== limd2 (LIM domain-containing protein 2 isoform X1) in Danio rerio ==

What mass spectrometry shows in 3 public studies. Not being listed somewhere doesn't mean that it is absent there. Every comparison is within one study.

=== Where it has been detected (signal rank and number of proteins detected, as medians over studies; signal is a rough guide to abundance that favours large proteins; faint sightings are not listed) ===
  larval trunk [rank 2000 of 5700 (1 study)]
  PAC2 cells [rank 3800 of 6400 (1 study)]
  embryo [rank 4300 of 7700 (1 study)]

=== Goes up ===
  zebrafish PAC2 embryonic cell line cultured cells; day 14 (stationary phase) vs day 8 (exponential phase): 2x (n=4)
  zebrafish PAC2 embryonic cell line cultured cells; day 28 (late stationary phase) vs day 4 (early exponential phase): 1.6x (n=3)
  zebrafish PAC2 embryonic cell line cultured cells; day 18 (early stationary phase) vs day 7 (mid-exponential phase): 1.6x (n=3)